Myoglobin (Mb), Mus musculus

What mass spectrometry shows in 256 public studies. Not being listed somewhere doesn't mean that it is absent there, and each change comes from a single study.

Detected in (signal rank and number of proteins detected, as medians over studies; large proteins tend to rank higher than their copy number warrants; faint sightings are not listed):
  muscle-tendon junction  no. 3 of 3400 (1 study)
  heart infarct border zone  no. 6 of 2900 (1 study)
  right ventricle  no. 12 of 4800 (4 studies, 5 to 18)
  left ventricle  no. 14 of 4600 (7 studies, 4 to 51)
  soleus muscle  no. 11 of 2700 (9 studies, middle half 3 to 24)
  heart  no. 13 of 3300 (40 studies, middle half 6 to 36)
  diaphragm  no. 21 of 6100 (1 study)
  right atrium  no. 25 of 5500 (2 studies, 10 to 40)
  heart left ventricle  no. 18 of 2500 (8 studies, middle half 8 to 42)
  left atrium  no. 26 of 5300 (2 studies, 14 to 38)
  cardiomyocytes  no. 22 of 3400 (4 studies, 10 to 200)
  quadriceps muscle  no. 28 of 3100 (3 studies, 6 to 77)
  tibialis anterior muscle  no. 24 of 1900 (4 studies, 19 to 630)
  flexor digitorum brevis muscle  no. 25 of 1700 (1 study)
  rectus femoris muscle  no. 46 of 2700 (1 study)
  skeletal muscle  no. 47 of 2800 (17 studies, middle half 25 to 68)
  extensor digitorum longus muscle  no. 56 of 3400 (2 studies, 50 to 61)
  gastrocnemius muscle  no. 48 of 2300 (8 studies, middle half 38 to 69)
  triceps brachii muscle  no. 47 of 2000 (1 study)
  muscle  no. 73 of 3500 (3 studies, 48 to 94)
  bone marrow  no. 180 of 6200 (3 studies, 160 to 190)
  cerebrospinal fluid  no. 110 of 1500 (6 studies, 77 to 1300)
  skeletal muscle fibers  no. 110 of 1500 (3 studies, 36 to 200)
  heart endothelial cells  no. 100 of 820 (1 study)
  glomerular endothelial cells  no. 250 of 4000 (1 study)
  mesangial cells  no. 250 of 3500 (1 study)
  lung  no. 450 of 5000 (17 studies, middle half 400 to 1800)
  podocytes  no. 380 of 3500 (1 study)
  skeletal muscle endothelial cells  no. 190 of 810 (1 study)
  brown adipose tissue  no. 430 of 3800 (12 studies, middle half 390 to 740)
  urine  no. 240 of 1200 (2 studies, 190 to 290)
  lung tumor  no. 470 of 4400 (1 study)
  pelvis  no. 550 of 6100 (1 study)
  tendon  no. 430 of 3000 (2 studies, 14 to 840)
  blood plasma  no. 230 of 800 (10 studies, middle half 210 to 290)
  blood serum  no. 220 of 680 (4 studies, 120 to 340)
  C2C12 myotubes  no. 570 of 3800 (3 studies, 260 to 1200)
  thoracic aorta  no. 620 of 4400 (2 studies, 220 to 1000)
  neuroblastoma tumor  no. 910 of 8200 (2 studies, 230 to 1600)
  aorta  no. 530 of 2800 (6 studies, 58 to 2100)
  forearm bone  no. 840 of 6400 (1 study)
  prostate  no. 590 of 3100 (2 studies, 110 to 1100)
  embryonic heart ventricle  no. 270 of 500 (1 study)
  cornea  no. 500 of 1100 (1 study)
  neural retina  no. 1100 of 5300 (1 study)
  skin  no. 850 of 2600 (3 studies, 710 to 1500)
  cardiac outflow tract  no. 1400 of 6200 (1 study)
  epididymal white adipose tissue  no. 1300 of 6100 (2 studies, 1200 to 1500)
  mammary xenograft tumor (Homo sapiens with Mus musculus)  no. 1700 of 8100 (1 study)
  femur  no. 1100 of 3700 (2 studies, 230 to 2100)
  visceral adipose tissue  no. 1600 of 6400 (2 studies, 930 to 2200)
  synovial fluid  no. 920 of 2000 (1 study)
  subcutaneous white adipose tissue  no. 1900 of 7100 (2 studies, 1300 to 2500)
  peripheral nerve  no. 1200 of 2900 (1 study)
  muscle stem cells  no. 1700 of 5900 (2 studies, 1000 to 2400)
  spleen  no. 2100 of 8300 (3 studies, 1500 to 2600)
  aortic arch  no. 1000 of 1900 (2 studies, 900 to 1200)
  retina  no. 1300 of 3100 (3 studies, 1200 to 1800)
  subcutaneous adipose tissue  no. 2100 of 6200 (2 studies, 1000 to 3100)
  intestine  no. 1800 of 4500 (1 study)
  sciatic nerve  no. 2200 of 6400 (5 studies, 790 to 3700)
  aortic root  no. 1400 of 2400 (1 study)
  thymus  no. 2500 of 7900 (2 studies, 98 to 4900)
  bone marrow inflammatory monocytes  no. 2600 of 6700 (1 study)
  muscle satellite cells  no. 1800 of 2700 (1 study)
  liver  no. 2600 of 5500 (20 studies, middle half 1300 to 3800)
  dorsal root ganglion  no. 3300 of 7900 (3 studies, 1200 to 4900)
  calvaria  no. 2600 of 4600 (1 study)
  cerebral cortex  no. 3200 of 6500 (2 studies, 2700 to 3700)
  spinal cord  no. 2900 of 5300 (2 studies, 1700 to 4100)
  forepaw  no. 2400 of 3500 (1 study)
  kidney medullary cells  no. 2800 of 4200 (1 study)
  cerebellum  no. 3400 of 5300 (2 studies, 1900 to 4900)
  brain  no. 3900 of 6700 (10 studies, middle half 3400 to 4600)
  kidney  no. 3700 of 5800 (5 studies, 230 to 7100)
  stomach  no. 4300 of 7700 (1 study)
  primary myoblasts  no. 3800 of 6000 (1 study)
  gonadal adipose tissue  no. 4500 of 6400 (1 study)

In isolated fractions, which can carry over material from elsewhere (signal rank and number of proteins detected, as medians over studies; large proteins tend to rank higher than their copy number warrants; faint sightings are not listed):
  heart, membranes  no. 30 of 3800 (2 studies, 21 to 39)
  skeletal muscle, cytosol  no. 24 of 1500 (1 study)
  skeletal muscle, soluble fraction  no. 41 of 3100 (1 study)
  triceps brachii muscle, soluble fraction  no. 24 of 720 (1 study)
  gastrocnemius muscle, soluble fraction  no. 98 of 4300 (1 study)
  heart left ventricle, soluble fraction  no. 110 of 3800 (1 study)
  lung, nuclear extract  no. 190 of 7400 (1 study)
  lung, soluble fraction  no. 100 of 1900 (1 study)
  triceps brachii muscle, myofibrillar fraction  no. 51 of 460 (1 study)
  heart, amyloid fibrils  no. 45 of 310 (1 study)
  heart, integral membranes  no. 110 of 1100 (1 study)
  skeletal muscle, myofibrillar fraction  no. 120 of 1100 (1 study)
  heart, mitochondria  no. 150 of 1300 (10 studies, middle half 99 to 260)
  lung, insoluble fraction  no. 200 of 2000 (1 study)
  skeletal muscle, integral membranes  no. 210 of 1100 (1 study)
  primary myoblasts, cytoplasm  no. 400 of 3800 (1 study)
  T cells, extracellular vesicles  no. 160 of 620 (1 study)
  blood serum, VLDL  no. 220 of 960 (1 study)
  skeletal muscle, insoluble fraction  no. 310 of 1800 (1 study)
  heart, decellularized extracellular matrix  no. 460 of 2600 (1 study)
  liver, membranes  no. 600 of 3500 (1 study)

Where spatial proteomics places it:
  cytoplasm  liver

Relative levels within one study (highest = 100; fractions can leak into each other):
  left ventricle 100, right ventricle 93, right atrium 52, left atrium 37
  heart 100, skeletal muscle 16, lung 11, liver 8, down to cerebellum 6
  skeletal muscle 100, muscle-tendon junction 96, tendon 27
  liver 100, brain 85, kidney 36
  heart 100, skeletal muscle 66, bone marrow 10, subcutaneous white adipose tissue 1, down to lung 1
  sciatic nerve 100, paw skin 48, dorsal root ganglion 9, dorsal spinal cord 6

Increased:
  voluntary wheel running vs sedentary, male mice at ZT4 — biceps femoris muscle of young mice — 1.9-fold (n=3)
  voluntary wheel running vs sedentary, male mice at ZT16 — biceps femoris muscle of young mice — 1.7-fold (n=3)
  voluntary wheel running vs sedentary, female mice at ZT4 — biceps femoris muscle of young mice — 1.8-fold (n=3)
  voluntary wheel running vs sedentary, female mice at ZT16 — biceps femoris muscle of young mice — 2.8-fold (n=3)
  5 days after Trypanosoma brucei brucei infection vs before infection, in haptoglobin-knockout mice — blood plasma of haptoglobin-knockout mice — 57-fold (n=4)
  12 days after Trypanosoma brucei brucei infection vs before infection, in haptoglobin-knockout mice — blood plasma of haptoglobin-knockout mice — quantified only in Hp-/-, infected (n=3)
  malaria-associated ARDS at 7 days post-infection vs uninfected control — serum of adult male DBA/2 mice — 3.2-fold (n=4)
  malaria-associated ARDS at 7 days post-infection vs uninfected control — DTT/ACN-treated serum of adult male DBA/2 mice — 4.4-fold (n=4)
  Zbed6 knockout vs wild type — C2C12 mouse myoblast cells — 19-fold
  insulin (10 nM, 6 h) vs untreated — conditioned serum-free medium of differentiated C2C12 myotubes — 1.6-fold (n=5)
  liver-specific Uox knockout vs control — kidney of mice with hepatocyte-specific Uox deletion and control mice — 2.3-fold (n=6)
  cold (5 °C) vs thermoneutral (30 °C), 3 weeks — liver of male C57BL/6J mice — 1.6-fold (n=8)
  voluntary wheel running vs sedentary, female mice at ZT16 — quadriceps muscle of young mice — 1.8-fold (n=3)

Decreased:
  angiotensin II infusion vs saline — aorta segments of adult male Ldlr-/- mice — 2.2-fold (n=48)
  high-fat diet vs regular chow diet, 6 months — aorta of Ldlr-deficient mice — 1.9-fold (n=4)
  T-cadherin siRNA vs control siRNA — C2C12 mouse myotubes — 2.2-fold (n=4)
  muscle-specific Taz knockout vs wild type, both on high-fat control diet — gastrocnemius muscle of adult male mice — 1.9-fold (n=5)
  muscle-specific Taz knockout vs wild type, both on high-fat diet with fish oil — gastrocnemius muscle of adult male mice — 2-fold (n=4)
  Bud23 knockout (Mck-Cre) vs Cre-negative littermate control — hearts of 26-day-old Bud23 fl/fl mice — 1.6-fold (n=3)
  Ssbp1 knockout vs control — ultrapure mitochondria isolated from hearts of 17-week-old mice — 1.7-fold (n=5)
  heterozygous Chchd10 mutant knock-in vs wild type — heart tissue of mice — 1.5-fold (n=4)
  cardiac-specific Cox10 knockout vs wild type — heart of young mice — 1.5-fold (n=5)
  Polrmt knockout vs control — Percoll-purified mitochondria from hearts of mice — 1.6-fold (n=9)
  Tfam knockout vs control — Percoll-purified mitochondria from hearts of mice — 1.7-fold (n=2)
  Mterf4 knockout vs control — Percoll-purified mitochondria from hearts of mice — 2.6-fold (n=4)
  Barth syndrome model vs wild type, both given solvent — heart tissue of mice — 3.3-fold (n=3)
  Rbm20-R636Q homozygous (DCM) vs wild type, both given PBS — hearts of mice — 1.4-fold (n=4)
  Taz knockout vs wild type, both on regular chow — heart of mice fed regular chow or nicotinamide riboside chow — 2.1-fold (n=6)
  Adh5 knockout vs wild type, both bleomycin-treated — lung of adult C57BL/6J mice — 1.3-fold (n=3)
  24 h 2D culture of primary hepatocytes vs whole liver — primary hepatocytes isolated from liver of adult male C57BL/6NTac mice and 2D-cultured vs liver of adult male C57BL/6NTac mice — quantified only in Liver (n=8)
  Pkp2 conditional knockout vs control — right ventricle of mice — 1.9-fold (n=5)

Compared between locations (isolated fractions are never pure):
  heart vs skeletal muscle — Mus musculus — 5.8-fold higher (n=4)
  kidney vs brain — Mus musculus — 2.4-fold lower (n=2)
  left atrium vs left ventricle — heart tissue of mice — 2.6-fold lower (n=3)
  right atrium vs right ventricle — heart tissue of mice — 1.8-fold lower (n=3)
  type IIx vs type IIb fibers — myosin-heavy-chain-immunolabeled, laser-microdissected skeletal muscle fibers from soleus and tibialis anterior of wild-type mice — 1.5-fold higher (n=13)
  tendon vs central muscle — soleus muscle of mice, dissected into parts — 3.3-fold lower (n=4)
  tendon vs muscle-tendon junction — soleus muscle of mice, dissected into parts — 3.3-fold lower (n=4)

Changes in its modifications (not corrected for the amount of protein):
  S121 phosphorylation (P04247): TNF vs untreated, both insulin-stimulated — mouse 3T3-L1 adipocytes differentiated in culture — 1.8-fold lower (n=4)